# Fgf2 Fibroblast growth factor 2, Mus musculus [P15655]

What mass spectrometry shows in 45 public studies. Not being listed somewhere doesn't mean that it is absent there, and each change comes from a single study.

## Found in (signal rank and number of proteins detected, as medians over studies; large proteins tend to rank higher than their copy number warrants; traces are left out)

• thoracic aorta [no. 1100 of 7900 (1 study)]
• tenocytes [no. 1200 of 6200 (1 study)]
• aortic root [no. 980 of 2400 (1 study)]
• tendon [no. 1200 of 3600 (1 study)]
• glomerulus [no. 2000 of 7400 (2 studies, 730 to 3300)]
• pulmonary artery smooth muscle cells [no. 1400 of 2200 (1 study)]
• dorsal root ganglion [no. 2800 of 8800 (2 studies, 2300 to 3300)]
• mesangial cells [no. 1800 of 3500 (1 study)]
• lung [no. 2700 of 7100 (4 studies, 690 to 3300)]
• kidney glomerulus [no. 3000 of 8800 (1 study)]
• C2C12 myotubes [no. 1900 of 3600 (1 study)]
• microglia [no. 2700 of 7200 (4 studies, 2600 to 4200)]
• ovary [no. 2500 of 5900 (1 study)]
• muscle-tendon junction [no. 2100 of 3400 (1 study)]
• sciatic nerve [no. 3100 of 6700 (4 studies, 2900 to 4500)]
• astrocytes [no. 3400 of 6800 (2 studies, 2400 to 4300)]
• heart left ventricle [no. 3000 of 5100 (1 study)]
• alveolar type 2 cells [no. 2600 of 3700 (1 study)]
• nucleus pulposus [no. 2900 of 4300 (1 study)]
• pericytes [no. 3200 of 5000 (1 study)]
• lung fibroblasts [no. 3800 of 7100 (1 study)]
• subcutaneous white adipose tissue [no. 3900 of 6900 (2 studies)]
• epididymal white adipose tissue [no. 3600 of 5900 (2 studies, 3000 to 4200)]
• cultured microglia [no. 4000 of 7000 (1 study)]
• cardiomyocytes [no. 3700 of 5500 (1 study)]
• retina [no. 4000 of 6100 (3 studies, 2100 to 4500)]
• jejunum [no. 4500 of 7600 (2 studies, 2300 to 6600)]
• fibroblasts [no. 4800 of 7900 (1 study)]
• glomeruli [no. 6600 of 9700 (1 study)]

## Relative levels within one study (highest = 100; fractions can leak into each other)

• microglia 100, cultured microglia 34
• dorsal root ganglion 100, sciatic nerve 61, paw skin 14, dorsal spinal cord 8

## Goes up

• 50 nM rapamycin (40 h) vs DMSO in Ctu1 knockout cells — mouse EPP2 pancreatic cancer cells with doxycycline-induced Cas9 — 3-fold (n=5)
• APP NL-G-F knock-in vs wild type, 12 months old — CD11b-positive microglia isolated from cerebrum of mice — 4.9-fold (n=3)
• homozygous Gpatch11 exon 4 deletion mutant vs wild type — retina of Gpatch11 wild-type and mutant mice, total lysate (input) — 11-fold (n=4)
• AdipoR1 knockout vs wild type — neural retina of mice — quantified only in AdipoR1 KO retina (n=6)
• Rho P23H/WT retinitis pigmentosa model vs wild type — retinas of adult C57BL/6J mice — quantified only in P23H (n=8)
• Ddx41 KI/KI knock-in vs wild type — retina of mice — 2.5-fold (n=3)

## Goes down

• DSS colitis day 80 vs healthy — decellularized extracellular matrix of colon from mice — 2.5-fold (n=5)
• NPLC0393 vs no NPLC0393, both with CCl4 — liver of male C57BL/6 mice — 1.3-fold (n=3)

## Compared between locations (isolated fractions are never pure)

• dorsal spinal cord vs dorsal root ganglia — Mus musculus — 12-fold lower (n=6)
• tendon vs central muscle — soleus muscle of mice, dissected into parts — 6.4-fold higher (n=4)
• tendon vs muscle-tendon junction — soleus muscle of mice, dissected into parts — 3-fold higher (n=4)